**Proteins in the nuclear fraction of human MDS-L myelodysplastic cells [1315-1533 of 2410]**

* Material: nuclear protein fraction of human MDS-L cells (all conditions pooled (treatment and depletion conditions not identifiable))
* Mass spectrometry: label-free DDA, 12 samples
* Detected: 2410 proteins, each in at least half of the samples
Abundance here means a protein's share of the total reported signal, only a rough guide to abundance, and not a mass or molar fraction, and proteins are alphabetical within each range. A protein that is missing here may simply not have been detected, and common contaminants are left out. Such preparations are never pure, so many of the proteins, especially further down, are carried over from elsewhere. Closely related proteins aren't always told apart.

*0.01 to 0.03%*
Gene	Protein	Annotated in
ACADM	Medium-chain specific acyl-CoA dehydrogenase, mitochondrial	mitochondrion
ACSL4	Long-chain-fatty-acid--CoA ligase 4	mitochondrion and peroxisome
AHCTF1	Protein ELYS	cytoplasm and nucleus
ALDH4A1	Delta-1-pyrroline-5-carboxylate dehydrogenase, mitochondrial	mitochondrion
AQR	RNA helicase aquarius	nucleus and nucleoplasm
ARAP1	Arf-GAP with Rho-GAP domain, ANK repeat and PH domain-containing protein 1	cytoplasm and Golgi
ARHGAP4	Rho GTPase-activating protein 4	cytoplasm
ARHGEF6	Rho guanine nucleotide exchange factor 6	cell projection and lamellipodium
ASF1A	Histone chaperone ASF1A	nucleus and chromosome
ATAD3A	ATPase family AAA domain-containing protein 3A	mitochondrion
ATP2A2	Sarcoplasmic/endoplasmic reticulum calcium ATPase 2	endoplasmic reticulum and sarcoplasmic reticulum membrane
ATP2A3	Sarcoplasmic/endoplasmic reticulum calcium ATPase 3	nucleus and endoplasmic reticulum
ATP5F1C	ATP synthase F(1) complex subunit gamma, mitochondrial	mitochondrion
ATP6V1A	V-type proton ATPase catalytic subunit A	cytoplasm and cytosol
C8orf33	UPF0488 protein C8orf33	
CAND1	Cullin-associated NEDD8-dissociated protein 1	cytoplasm and nucleus
CASP3	Caspase-3	cytoplasm
CCDC51	Mitochondrial potassium channel	mitochondrion
CD84	SLAM family member 5	cell membrane
CEP170	Centrosomal protein of 170 kDa	cytoplasm and cytoskeleton
CFAP298	Cilia- and flagella-associated protein 298	cytoplasm and cytoskeleton
CHEK2	Serine/threonine-protein kinase Chk2	nucleus and pml body
CIAO1	Probable cytosolic iron-sulfur protein assembly protein CIAO1	cytoplasm
COPS2	COP9 signalosome complex subunit 2	cytoplasm and nucleus
COPS3	COP9 signalosome complex subunit 3	cytoplasm and nucleus
CYCS	Cytochrome c	mitochondrion
DDX49	Probable ATP-dependent RNA helicase DDX49	nucleus and nucleolus
DEPTOR	DEP domain-containing mTOR-interacting protein	lysosome
DNAJC7	DnaJ homolog subfamily C member 7	cytoplasm and nucleus
DNAJC9	DnaJ homolog subfamily C member 9	nucleus and cytoplasm
DNTTIP2	Deoxynucleotidyltransferase terminal-interacting protein 2	nucleus and nucleolus
DOHH	Deoxyhypusine hydroxylase	
DR1	Protein Dr1	nucleus
ECHS1	Enoyl-CoA hydratase, mitochondrial	mitochondrion
ECPAS	Proteasome adapter and scaffold protein ECM29	endoplasmic reticulum and endosome
EDC3	Enhancer of mRNA-decapping protein 3	cytoplasm and p-body
EDC4	Enhancer of mRNA-decapping protein 4	cytoplasm and p-body
EFHD2	EF-hand domain-containing protein D2	membrane raft
EIF4H	Eukaryotic translation initiation factor 4H	cytoplasm and perinuclear region
ERG	Transcriptional regulator ERG	nucleus and cytoplasm
EXOSC5	Exosome complex component RRP46	nucleus and nucleolus
FAM120A	Constitutive coactivator of PPAR-gamma-like protein 1	cytoplasm and cell membrane
FLI1	Friend leukemia integration 1 transcription factor	nucleus
GEMIN5	Gem-associated protein 5	nucleus and nucleoplasm
GLB1	Beta-galactosidase	lysosome and cytoplasm
GMDS	GDP-mannose 4,6 dehydratase	
GNAS	Guanine nucleotide-binding protein G(s) subunit alpha isoforms short	cell membrane
GPHN	Gephyrin	postsynaptic cell membrane and cell membrane
GPKOW	G-patch domain and KOW motifs-containing protein	nucleus
GRIPAP1	GRIP1-associated protein 1	early endosome membrane and recycling endosome membrane
HEXIM1	Protein HEXIM1	nucleus and cytoplasm
HSF1	Heat shock factor protein 1	nucleus and cytoplasm
HSPBP1	Hsp70-binding protein 1	
HTATSF1	17S U2 SnRNP complex component HTATSF1	nucleus and chromosome
KMT2A	Histone-lysine N-methyltransferase 2A	nucleus
KPNA4	Importin subunit alpha-3	cytoplasm and nucleus
KPNA6	Importin subunit alpha-7	
M6PR	Cation-dependent mannose-6-phosphate receptor	lysosome
MAPKAPK3	MAP kinase-activated protein kinase 3	nucleus and cytoplasm
MAVS	Mitochondrial antiviral-signaling protein	mitochondrion and peroxisome
MBD3	Methyl-CpG-binding domain protein 3	nucleus and chromosome
MDC1	Mediator of DNA damage checkpoint protein 1	nucleus and chromosome
METAP1	Methionine aminopeptidase 1	cytoplasm
METTL3	N(6)-adenosine-methyltransferase catalytic subunit METTL3	nucleus and cytoplasm
MKI67	Proliferation marker protein Ki-67	chromosome and nucleus
MRPL37	Large ribosomal subunit protein mL37	mitochondrion
MRPS18B	Small ribosomal subunit protein mS40	mitochondrion
MTHFD2	Bifunctional methylenetetrahydrofolate dehydrogenase/cyclohydrolase, mitochondrial	mitochondrion
MTX2	Metaxin-2	mitochondrion
MVD	Diphosphomevalonate decarboxylase	cytoplasm
NAA50	N-alpha-acetyltransferase 50	cytoplasm and nucleus
NAXD	ATP-dependent (S)-NAD(P)H-hydrate dehydratase	mitochondrion
NCOA5	Nuclear receptor coactivator 5	nucleus
NCOR2	Nuclear receptor corepressor 2	nucleus
NDUFAF1	Complex I intermediate-associated protein 30, mitochondrial	mitochondrion
NDUFC2	NADH dehydrogenase [ubiquinone] 1 subunit C2	mitochondrion
NDUFS2	NADH dehydrogenase [ubiquinone] iron-sulfur protein 2, mitochondrial	mitochondrion
NHP2	H/ACA ribonucleoprotein complex subunit 2	nucleus and nucleolus
NIP7	60S ribosome subunit biogenesis protein NIP7 homolog	nucleus and nucleolus
NSDHL	Sterol-4-alpha-carboxylate 3-dehydrogenase, decarboxylating	endoplasmic reticulum and lipid droplet
NSF	Vesicle-fusing ATPase	cytoplasm
NUCKS1	Nuclear ubiquitous casein and cyclin-dependent kinase substrate 1	nucleus and chromosome
NUP214	Nuclear pore complex protein Nup214	nucleus and nuclear pore complex
NUP58	Nucleoporin p58/p45	nucleus and nuclear pore complex
NUP62	Nuclear pore glycoprotein p62	nucleus and nuclear pore complex
OTUD6B	Deubiquitinase OTUD6B	
OXCT1	Succinyl-CoA:3-ketoacid coenzyme A transferase 1, mitochondrial	mitochondrion
PBDC1	Protein PBDC1	
PGRMC2	Membrane-associated progesterone receptor component 2	membrane and nucleus
PIH1D1	PIH1 domain-containing protein 1	nucleus
POLDIP2	Polymerase delta-interacting protein 2	mitochondrion and nucleus
POLRMT	DNA-directed RNA polymerase, mitochondrial	mitochondrion
PPID	Peptidyl-prolyl cis-trans isomerase D	cytoplasm and nucleus
PPME1	Protein phosphatase methylesterase 1	
PPP2R2A	Serine/threonine-protein phosphatase 2A 55 kDa regulatory subunit B alpha isoform	
PRKRA	Interferon-inducible double-stranded RNA-dependent protein kinase activator A	cytoplasm and perinuclear region
PSMD4	26S proteasome non-ATPase regulatory subunit 4	
PSTPIP2	Proline-serine-threonine phosphatase-interacting protein 2	cytoplasm and membrane
PTGS1	Prostaglandin G/H synthase 1	microsome membrane and endoplasmic reticulum
PUF60	Poly(U)-binding-splicing factor PUF60	nucleus
RAB32	Ras-related protein Rab-32	mitochondrion and cytoplasmic vesicle
RAB5C	Ras-related protein Rab-5C	cell membrane and early endosome membrane
RAB7A	Ras-related protein Rab-7a	cytoplasmic vesicle and phagosome membrane
RBX1	E3 ubiquitin-protein ligase RBX1	cytoplasm and nucleus
RIOK1	Serine/threonine-protein kinase RIO1	cytoplasm and cytosol
RNF20	E3 ubiquitin-protein ligase BRE1A	nucleus
RO60	RNA-binding protein RO60	cytoplasm
RPS6KA3	Ribosomal protein S6 kinase alpha-3	nucleus and cytoplasm
RPTOR	Regulatory-associated protein of mTOR	lysosome and cytoplasm
RRP1	Ribosomal RNA processing protein 1 homolog A	nucleus and nucleolus
SDE2	Splicing regulator SDE2	nucleus and cytoplasm
SF3A2	Splicing factor 3A subunit 2	nucleus
SIN3A	Paired amphipathic helix protein Sin3a	nucleus and nucleolus
SLC25A3	Solute carrier family 25 member 3	mitochondrion
SLC25A5	ADP/ATP translocase 2	mitochondrion and membrane
SMC2	Structural maintenance of chromosomes protein 2	nucleus and cytoplasm
SMS	Spermine synthase	
SNX2	Sorting nexin-2	early endosome membrane and cell projection
SNX6	Sorting nexin-6	early endosome and early endosome membrane
SPOUT1	28S rRNA (uridine-N(3))-methyltransferase	cytoplasm and cytoskeleton
SPTLC2	Serine palmitoyltransferase 2	endoplasmic reticulum
SQSTM1	Sequestosome-1	cytoplasmic vesicle and autophagosome
SRP68	Signal recognition particle subunit SRP68	cytoplasm and nucleus
STT3B	Dolichyl-diphosphooligosaccharide--protein glycosyltransferase subunit STT3B	endoplasmic reticulum
SUPT16H	FACT complex subunit SPT16	nucleus and chromosome
SYMPK	Symplekin	cytoplasm and cytoskeleton
TACC1	Transforming acidic coiled-coil-containing protein 1	cytoplasm and nucleus
TGFBRAP1	Transforming growth factor-beta receptor-associated protein 1	cytoplasm and early endosome
TGS1	Trimethylguanosine synthase	cytoplasm and nucleus
TMEM43	Transmembrane protein 43	endoplasmic reticulum and nucleus
TMX3	Protein disulfide-isomerase TMX3	endoplasmic reticulum
TPX2	Targeting protein for Xklp2	nucleus and cytoplasm
TRAP1	Heat shock protein 75 kDa, mitochondrial	mitochondrion
TRAPPC8	Trafficking protein particle complex subunit 8	Golgi
TRIM33	E3 ubiquitin-protein ligase TRIM33	nucleus
TRMT1	tRNA (guanine(26)-N(2))-dimethyltransferase	mitochondrion and nucleus
TRPS1	Zinc finger transcription factor Trps1	nucleus
TST	Thiosulfate sulfurtransferase	mitochondrion
TXLNA	Alpha-taxilin	
TXNDC5	Thioredoxin domain-containing protein 5	endoplasmic reticulum
UBA5	Ubiquitin-like modifier-activating enzyme 5	cytoplasm and nucleus
UCHL5	Ubiquitin carboxyl-terminal hydrolase isozyme L5	cytoplasm and nucleus
UFD1	Ubiquitin recognition factor in ER-associated degradation protein 1	nucleus and cytoplasm
USP10	Ubiquitin carboxyl-terminal hydrolase 10	cytoplasm and nucleus
VAV3	Guanine nucleotide exchange factor VAV3	
WDHD1	WD repeat and HMG-box DNA-binding protein 1	nucleus and nucleoplasm
WDR77	Methylosome protein WDR77	nucleus and cytoplasm
XPOT	Exportin-T	nucleus and cytoplasm
ZC3H14	Zinc finger CCCH domain-containing protein 14	nucleus and cytoplasm
ZC3HAV1L	Zinc finger CCCH-type antiviral protein 1-like	
ZNF512B	Zinc finger protein 512B	nucleus

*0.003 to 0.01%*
Symbol	Protein name	Annotated in
AARSD1	Alanyl-tRNA editing protein Aarsd1	cytoplasm
AIF1	Allograft inflammatory factor 1	cytoplasm and cytoskeleton
AKAP8	A-kinase anchor protein 8	nucleus and nucleolus
APRT	Adenine phosphoribosyltransferase	cytoplasm
ARHGAP9	Rho GTPase-activating protein 9	
ARIH1	E3 ubiquitin-protein ligase ARIH1	cytoplasm and nucleus
ARMT1	Damage-control phosphatase ARMT1	
ATP6V1B2	V-type proton ATPase subunit B, brain isoform	apical cell membrane and melanosome
BCKDHB	2-oxoisovalerate dehydrogenase subunit beta, mitochondrial	mitochondrion
CAB39	Calcium-binding protein 39	cytoplasm
CDK6	Cyclin-dependent kinase 6	cytoplasm and nucleus
CNOT11	CCR4-NOT transcription complex subunit 11	cytoplasm and nucleus
COPS7B	COP9 signalosome complex subunit 7b	cytoplasm and nucleus
CSK	Tyrosine-protein kinase CSK	cytoplasm and cell membrane
CTNND1	Catenin delta-1	cell junction and adherens junction
CYFIP1	Cytoplasmic FMR1-interacting protein 1	cytoplasm and perinuclear region
DDX3X	ATP-dependent RNA helicase DDX3X	cell membrane and nucleus
EMC1	ER membrane protein complex subunit 1	endoplasmic reticulum
ETF1	Eukaryotic peptide chain release factor subunit 1	cytoplasm
EXOC1	Exocyst complex component 1	midbody and midbody ring
EYA3	Protein phosphatase EYA3	cytoplasm and nucleus
GBF1	Golgi-specific brefeldin A-resistance guanine nucleotide exchange factor 1	Golgi and endoplasmic reticulum
GID8	Glucose-induced degradation protein 8 homolog	cytoplasm and nucleus
GNL3	Guanine nucleotide-binding protein-like 3	nucleus and nucleolus
GPATCH8	G patch domain-containing protein 8	
GSE1	Genetic suppressor element 1	
GSK3B	Glycogen synthase kinase-3 beta	cytoplasm and nucleus
GTPBP1	GTP-binding protein 1	cytoplasm
GYS1	Glycogen [starch] synthase, muscle	
IKBKB	Inhibitor of nuclear factor kappa-B kinase subunit beta	cytoplasm and nucleus
ITFG2	KICSTOR complex protein ITFG2	lysosome
LYN	Tyrosine-protein kinase Lyn	cell membrane and nucleus
MAN2B1	Lysosomal alpha-mannosidase	lysosome
MARK2	Serine/threonine-protein kinase MARK2	cell membrane and cytoplasm
MAT2B	Methionine adenosyltransferase 2 subunit beta	
MRPL45	Large ribosomal subunit protein mL45	mitochondrion
MVK	Mevalonate kinase	cytoplasm and peroxisome
MYCBP2	E3 ubiquitin-protein ligase MYCBP2	nucleus and cell projection
NDC80	Kinetochore protein NDC80 homolog	nucleus and chromosome
NELFE	Negative elongation factor E	nucleus and chromosome
PCYT1A	Choline-phosphate cytidylyltransferase A	cytoplasm and cytosol
PDAP1	28 kDa heat- and acid-stable phosphoprotein	
PDCD10	Programmed cell death protein 10	cytoplasm and Golgi
POLB	DNA polymerase beta	nucleus and cytoplasm
PPFIA1	Liprin-alpha-1	cytoplasm and cell cortex
PRKD2	Serine/threonine-protein kinase D2	cytoplasm and cell membrane
PTRHD1	Putative peptidyl-tRNA hydrolase PTRHD1	
RB1	Retinoblastoma-associated protein	nucleus and cytoplasm
RIMOC1	RAB7A-interacting MON1-CCZ1 complex subunit 1	cytoplasm and cytosol
RIN3	Ras and Rab interactor 3	cytoplasm and cytoplasmic vesicle
RPRD1B	Regulation of nuclear pre-mRNA domain-containing protein 1B	nucleus
RRP12	RRP12-like protein	nucleus and nucleolus
SAFB2	Scaffold attachment factor B2	cytoplasm and nucleus
SRPRB	Signal recognition particle receptor subunit beta	endoplasmic reticulum
STAG2	Cohesin subunit SA-2	nucleus and chromosome
STAU2	Double-stranded RNA-binding protein Staufen homolog 2	cytoplasm and nucleus
STXBP5	Syntaxin-binding protein 5	cytoplasm and cell membrane
TERF2	Telomeric repeat-binding factor 2	nucleus and chromosome
TFRC	Transferrin receptor protein 1	cell membrane and melanosome
THOC2	THO complex subunit 2	nucleus and cytoplasm
TIPRL	TIP41-like protein	cytoplasm
UBE2K	Ubiquitin-conjugating enzyme E2 K	cytoplasm
UBE3A	Ubiquitin-protein ligase E3A	cytoplasm and nucleus
VAC14	Protein VAC14 homolog	endosome membrane and microsome membrane
VDAC3	Non-selective voltage-gated ion channel VDAC3	mitochondrion and membrane
WDR75	WD repeat-containing protein 75	nucleus and nucleolus
XPO5	Exportin-5	nucleus and cytoplasm
ZC3H11A	Zinc finger CCCH domain-containing protein 11A	nucleus